Title: Proteome changes after shRNA knockdown of HDAC4 in human UPMM2 uveal melanoma cells

HDAC4 is a class IIa histone deacetylase that shuttles between nucleus and cytoplasm and represses transcription factors such as MEF2; its expression has been linked to high-risk uveal melanoma. Patient-derived UPMM2 uveal melanoma cells were stably transduced with lentiviral shRNAs against HDAC4, using two different hairpins, and compared with cells expressing a scrambled shRNA. Whole-cell lysates were measured by label-free mass spectrometry.

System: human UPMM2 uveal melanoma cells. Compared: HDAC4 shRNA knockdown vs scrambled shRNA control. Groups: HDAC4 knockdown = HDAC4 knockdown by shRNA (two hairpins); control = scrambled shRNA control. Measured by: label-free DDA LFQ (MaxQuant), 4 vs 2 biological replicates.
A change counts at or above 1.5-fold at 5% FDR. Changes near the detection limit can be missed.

Of 2357 proteins compared, none was higher and 1 lower in “HDAC4 knockdown” than in “control”.

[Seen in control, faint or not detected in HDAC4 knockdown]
Histone deacetylase 4 (HDAC4): 2/2 replicates.

HDAC4 itself was detected in the control cells but not in any HDAC4-knockdown sample, consistent with strong depletion. Among the proteins tested, only HDAC4 was called lower, so the measured proteome changed little, although with few replicates small changes could go undetected.